## BIN1, Bridging integrator 1, Cavia porcellus

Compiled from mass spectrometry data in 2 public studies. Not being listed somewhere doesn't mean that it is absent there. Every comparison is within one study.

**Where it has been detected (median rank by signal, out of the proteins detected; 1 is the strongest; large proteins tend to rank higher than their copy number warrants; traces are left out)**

• retina: rank 570 of 6600 (1 study)
• sclera: rank 950 of 6100 (1 study)
• choroid: rank 1100 of 6700 (1 study)
• cochlea: rank 830 of 1300 (1 study)